Tc00.1047053509317.60, RNA-binding protein, putative, Trypanosoma cruzi

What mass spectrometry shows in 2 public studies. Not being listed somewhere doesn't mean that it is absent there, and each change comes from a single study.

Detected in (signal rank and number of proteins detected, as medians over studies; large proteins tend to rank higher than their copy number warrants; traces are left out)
* epimastigotes  rank 680 of 7500 (1 study)
* cultured cells  rank 560 of 1900 (1 study)
* amastigotes  rank 1100 of 4700 (1 study)
* trypomastigotes  rank 1400 of 3400 (1 study)